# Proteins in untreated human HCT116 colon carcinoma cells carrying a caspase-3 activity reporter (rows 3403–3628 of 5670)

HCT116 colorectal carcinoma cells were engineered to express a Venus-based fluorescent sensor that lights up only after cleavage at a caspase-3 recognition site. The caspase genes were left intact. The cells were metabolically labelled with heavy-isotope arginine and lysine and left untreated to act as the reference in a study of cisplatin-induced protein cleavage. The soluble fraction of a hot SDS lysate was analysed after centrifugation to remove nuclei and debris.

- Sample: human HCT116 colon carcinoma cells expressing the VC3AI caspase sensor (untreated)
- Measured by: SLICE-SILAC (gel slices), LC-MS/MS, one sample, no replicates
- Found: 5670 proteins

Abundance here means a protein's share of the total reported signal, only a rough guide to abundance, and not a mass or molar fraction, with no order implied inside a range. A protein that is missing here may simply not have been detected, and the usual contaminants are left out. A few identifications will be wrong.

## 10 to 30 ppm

| gene name | protein name |
| --- | --- |
| ACTR5 | Actin-related protein 5 |
| ACY1 | Aminoacylase-1 |
| ADA | Adenosine deaminase |
| ALG1 | Chitobiosyldiphosphodolichol beta-mannosyltransferase |
| ANKRD40 | Ankyrin repeat domain-containing protein 40 |
| APIP | Methylthioribulose-1-phosphate dehydratase |
| APP | Amyloid-beta precursor protein |
| ARAF | Serine/threonine-protein kinase A-Raf |
| ARHGAP8 | Rho GTPase-activating protein 8 |
| ARPC1A | Actin-related protein 2/3 complex subunit 1A |
| ATP5MJ | ATP synthase F(0) complex subunit j, mitochondrial |
| ATR | Serine/threonine-protein kinase ATR |
| AUP1 | Lipid droplet-regulating VLDL assembly factor AUP1 |
| BIN3 | Bridging integrator 3 |
| BLM | RecQ-like DNA helicase BLM |
| BLOC1S2 | Biogenesis of lysosome-related organelles complex 1 subunit 2 |
| BRD4 | Bromodomain-containing protein 4 |
| C5orf22 | UPF0489 protein C5orf22 |
| CAMSAP1 | Calmodulin-regulated spectrin-associated protein 1 |
| CAMSAP3 | Calmodulin-regulated spectrin-associated protein 3 |
| CARD19 | Caspase recruitment domain-containing protein 19 |
| CCDC134 | Coiled-coil domain-containing protein 134 |
| CCDC186 | Coiled-coil domain-containing protein 186 |
| CCDC25 | Coiled-coil domain-containing protein 25 |
| CCDC59 | Thyroid transcription factor 1-associated protein 26 |
| CCNDBP1 | Cyclin-D1-binding protein 1 |
| CCNK | Cyclin-K |
| CDK5 | Cyclin-dependent kinase 5 |
| CETN2 | Centrin-2 |
| CHEK1 | Serine/threonine-protein kinase Chk1 |
| CHRAC1 | Chromatin accessibility complex protein 1 |
| CHURC1-FNTB | Protein farnesyltransferase subunit beta |
| CIB1 | Calcium and integrin-binding protein 1 |
| CIP2A | Protein CIP2A |
| CKS2 | Cyclin-dependent kinases regulatory subunit 2 |
| CNOT7 | CCR4-NOT transcription complex subunit 7 |
| COPS7B | COP9 signalosome complex subunit 7b |
| COQ6 | Ubiquinone biosynthesis monooxygenase COQ6, mitochondrial |
| COQ8A | Atypical kinase COQ8A, mitochondrial |
| COQ9 | Ubiquinone biosynthesis protein COQ9, mitochondrial |
| COX15 | Heme A synthase COX15 |
| CTCF | Transcriptional repressor CTCF |
| CTTNBP2NL | CTTNBP2 N-terminal-like protein |
| CXorf38 | Uncharacterized protein CXorf38 |
| DDRGK1 | DDRGK domain-containing protein 1 |
| DDX60 | Probable ATP-dependent RNA helicase DDX60 |
| DECR2 | Peroxisomal 2,4-dienoyl-CoA reductase [(3E)-enoyl-CoA-producing] |
| DHPS | Deoxyhypusine synthase |
| DHRS1 | Dehydrogenase/reductase SDR family member 1 |
| DHX36 | ATP-dependent DNA/RNA helicase DHX36 |
| DHX40 | Probable ATP-dependent RNA helicase DHX40 |
| DICER1 | Endoribonuclease Dicer |
| DMAC2 | Distal membrane-arm assembly complex protein 2 |
| DNAJC16 | DnaJ homolog subfamily C member 16 |
| DNAJC21 | DnaJ homolog subfamily C member 21 |
| DNASE2 | Deoxyribonuclease-2-alpha |
| DPH2 | 2-(3-amino-3-carboxypropyl)histidine synthase subunit 2 |
| DPY30 | Protein dpy-30 homolog |
| DUS1L | tRNA-dihydrouridine(16/17) synthase [NAD(P)(+)]-like |
| ECI2 | Enoyl-CoA delta isomerase 2 |
| EEFSEC | Selenocysteine-specific elongation factor |
| EMC7 | Endoplasmic reticulum membrane protein complex subunit 7 |
| EMSY | BRCA2-interacting transcriptional repressor EMSY |
| EPHA7/EPHB2 | Ephrin type-A receptor 7 |
| ERGIC2 | Endoplasmic reticulum-Golgi intermediate compartment protein 2 |
| EXD2 | Exonuclease 3'-5' domain-containing protein 2 |
| EXOC2 | Exocyst complex component 2 |
| EXOC3 | Exocyst complex component 3 |
| EXOC6B | Exocyst complex component 6B |
| FAM184A | Protein FAM184A |
| FAM83F | Protein FAM83F |
| FHL3 | Four and a half LIM domains protein 3 |
| FLYWCH2 | FLYWCH family member 2 |
| GATB | Glutamyl-tRNA(Gln) amidotransferase subunit B, mitochondrial |
| GDAP1 | Ganglioside-induced differentiation-associated protein 1 |
| GEMIN6 | Gem-associated protein 6 |
| GET4 | Golgi to ER traffic protein 4 homolog |
| GINS3 | DNA replication complex GINS protein PSF3 |
| GLTP | Glycolipid transfer protein |
| GLUL | Glutamine synthetase |
| GOLPH3 | Golgi phosphoprotein 3 |
| GRK2 | Beta-adrenergic receptor kinase 1 |
| GTF2H4 | General transcription factor IIH subunit 4 |
| GTPBP1 | GTP-binding protein 1 |
| HAUS5 | HAUS augmin-like complex subunit 5 |
| HMGN5 | High mobility group nucleosome-binding domain-containing protein 5 |
| INPP1 | Inositol polyphosphate 1-phosphatase |
| INTS10 | Integrator complex subunit 10 |
| INTS9 | Integrator complex subunit 9 |
| ITGAV | Integrin alpha-V |
| ITPA | Inosine triphosphate pyrophosphatase |
| KAT7 | Histone acetyltransferase KAT7 |
| KAT8 | Histone acetyltransferase KAT8 |
| KIF1C | Kinesin-like protein KIF1C |
| LGMN | Legumain |
| LRRFIP2 | Leucine-rich repeat flightless-interacting protein 2 |
| LUC7L | Putative RNA-binding protein Luc7-like 1 |
| MAEA | E3 ubiquitin-protein transferase MAEA |
| MANBA | Beta-mannosidase |
| MAP7D1 | MAP7 domain-containing protein 1 |
| MARS2 | Methionine--tRNA ligase, mitochondrial |
| MBLAC2 | Acyl-coenzyme A thioesterase MBLAC2 |
| MCRS1 | Microspherule protein 1 |
| MCU | Calcium uniporter protein, mitochondrial |
| MED8 | Mediator of RNA polymerase II transcription subunit 8 |
| MEPCE | 7SK snRNA methylphosphate capping enzyme |
| METTL15 | 12S rRNA N(4)-cytidine methyltransferase METTL15 |
| METTL16 | RNA N(6)-adenosine-methyltransferase METTL16 |
| METTL5 | rRNA N(6)-adenosine-methyltransferase METTL5 |
| MLST8 | Target of rapamycin complex subunit LST8 |
| MMTAG2 | Multiple myeloma tumor-associated protein 2 |
| MORC2 | ATPase MORC2 |
| MORF4L1 | Mortality factor 4-like protein 1 |
| MOSPD1 | Motile sperm domain-containing protein 1 |
| MRPL34 | Large ribosomal subunit protein bL34m |
| MRPS14 | Small ribosomal subunit protein uS14m |
| MRPS18A | Large ribosomal subunit protein mL66 |
| MTRR | Methionine synthase reductase |
| MYCBP2 | E3 ubiquitin-protein ligase MYCBP2 |
| MYLK | Myosin light chain kinase, smooth muscle |
| NCS1 | Neuronal calcium sensor 1 |
| NFXL1 | NF-X1-type zinc finger protein NFXL1 |
| NIPBL | Nipped-B-like protein |
| NOL9 | Polynucleotide 5'-hydroxyl-kinase NOL9 |
| NQO2 | Ribosyldihydronicotinamide dehydrogenase [quinone] |
| NUDT4 | Diphosphoinositol polyphosphate phosphohydrolase 2 |
| ODR4 | Protein odr-4 homolog |
| OPLAH | 5-oxoprolinase |
| ORC2 | Origin recognition complex subunit 2 |
| ORMDL1 | ORM1-like protein 1 |
| P3H3 | Prolyl 3-hydroxylase 3 |
| PAK1 | Serine/threonine-protein kinase PAK 1 |
| PCCA | Propionyl-CoA carboxylase alpha chain, mitochondrial |
| PERP | p53 apoptosis effector related to PMP-22 |
| PGGT1B | Geranylgeranyl transferase type-1 subunit beta |
| PIGK | GPI-anchor transamidase |
| PISD | Phosphatidylserine decarboxylase proenzyme, mitochondrial |
| PLEKHA1 | Pleckstrin homology domain-containing family A member 1 |
| PLXNA1/PLXNA3 | Plexin-A1 |
| POLA1 | DNA polymerase alpha catalytic subunit |
| POLD2 | DNA polymerase delta subunit 2 |
| POLR2J/POLR2J3/POLR2J2 | DNA-directed RNA polymerase II subunit RPB11-a |
| POM121C | Nuclear envelope pore membrane protein POM 121C |
| POP4 | Ribonuclease P protein subunit p29 |
| POP7 | Ribonuclease P protein subunit p20 |
| PPIC | Peptidyl-prolyl cis-trans isomerase C |
| PPIL1 | Peptidyl-prolyl cis-trans isomerase-like 1 |
| PPP1R18 | Phostensin |
| PRCC | Proline-rich protein PRCC |
| PROCR | Endothelial protein C receptor |
| PSMG3 | Proteasome assembly chaperone 3 |
| PTPMT1 | Phosphatidylglycerophosphatase and protein-tyrosine phosphatase 1 |
| PTPN12 | Tyrosine-protein phosphatase non-receptor type 12 |
| PVR | Poliovirus receptor |
| QSOX2 | Sulfhydryl oxidase 2 |
| RAB12 | Ras-related protein Rab-12 |
| RAB23 | Ras-related protein Rab-23 |
| RAP2C | Ras-related protein Rap-2c |
| RBFOX2/RBFOX1 | RNA binding protein fox-1 homolog 2 |
| RBM47 | RNA-binding protein 47 |
| RCC1L | RCC1-like G exchanging factor-like protein |
| RNASEH2C | Ribonuclease H2 subunit C |
| RNF2 | E3 ubiquitin-protein ligase RING2 |
| RPAP1 | RNA polymerase II-associated protein 1 |
| RPP14 | Ribonuclease P protein subunit p14 |
| RPS6KA5 | Ribosomal protein S6 kinase alpha-5 |
| RPUSD3 | Mitochondrial mRNA pseudouridine synthase RPUSD3 |
| SDF4 | 45 kDa calcium-binding protein |
| SDHC | Succinate dehydrogenase cytochrome b560 subunit, mitochondrial |
| SH3GLB1 | Endophilin-B1 |
| SIAE | Sialate O-acetylesterase |
| SIL1 | Nucleotide exchange factor SIL1 |
| SIRT6 | NAD-dependent protein deacylase sirtuin-6 |
| SLC25A19 | Mitochondrial thiamine pyrophosphate carrier |
| SLC25A20 | Mitochondrial carnitine/acylcarnitine carrier protein |
| SLC38A1 | Sodium-coupled neutral amino acid symporter 1 |
| SLC39A7 | Zinc transporter SLC39A7 |
| SMIM12 | Small integral membrane protein 12 |
| SNIP1 | Smad nuclear-interacting protein 1 |
| SNX17 | Sorting nexin-17 |
| SPIN1 | Spindlin-1 |
| SPRYD4 | SPRY domain-containing protein 4 |
| SPRYD7 | SPRY domain-containing protein 7 |
| SRA1 | Steroid receptor RNA activator 1 |
| SRBD1 | S1 RNA-binding domain-containing protein 1 |
| STAM | Signal transducing adapter molecule 1 |
| STAM2 | Signal transducing adapter molecule 2 |
| STARD9 | StAR-related lipid transfer protein 9 |
| STEEP1 | STING ER exit protein |
| SUGP2 | SURP and G-patch domain-containing protein 2 |
| SUN2 | SUN domain-containing protein 2 |
| TAMM41 | Phosphatidate cytidylyltransferase, mitochondrial |
| TANC1 | Protein TANC1 |
| TBC1D10B | TBC1 domain family member 10B |
| TBC1D5 | TBC1 domain family member 5 |
| TIMELESS | Protein timeless homolog |
| TIMM17A | Mitochondrial import inner membrane translocase subunit Tim17-A |
| TMED1 | Transmembrane emp24 domain-containing protein 1 |
| TMEM209 | Transmembrane protein 209 |
| TMEM263 | Transmembrane protein 263 |
| TMTC3 | Protein O-mannosyl-transferase TMTC3 |
| TOE1 | Target of EGR1 protein 1 |
| TOM1L1 | TOM1-like protein 1 |
| TONSL | Tonsoku-like protein |
| TOR1A | Torsin-1A |
| TRAM1 | Translocating chain-associated membrane protein 1 |
| TRAPPC4 | Trafficking protein particle complex subunit 4 |
| TRAPPC5 | Trafficking protein particle complex subunit 5 |
| TRMT61A | tRNA (adenine(58)-N(1))-methyltransferase catalytic subunit TRMT61A |
| TSC22D1 | TSC22 domain family protein 1 |
| TTN | Titin |
| UQCC2 | Ubiquinol-cytochrome c reductase complex assembly factor 2 |
| URI1 | Unconventional prefoldin RPB5 interactor 1 |
| VKORC1L1 | Vitamin K epoxide reductase complex subunit 1-like protein 1 |
| VMP1 | Vacuole membrane protein 1 |
| VTI1B | Vesicle transport through interaction with t-SNAREs homolog 1B |
| WAC | WW domain-containing adapter protein with coiled-coil |
| WASHC2C | WASH complex subunit 2C |
| WASL | Actin nucleation-promoting factor WASL |
| YAP1 | Transcriptional coactivator YAP1 |
| YTHDF1 | YTH domain-containing family protein 1 |
| ZC2HC1A | Zinc finger C2HC domain-containing protein 1A |
| ZC3H4 | Zinc finger CCCH domain-containing protein 4 |
| ZFPL1 | Zinc finger protein-like 1 |
| ZNF185 | Zinc finger protein 185 |
| ZNF598 | E3 ubiquitin-protein ligase ZNF598 |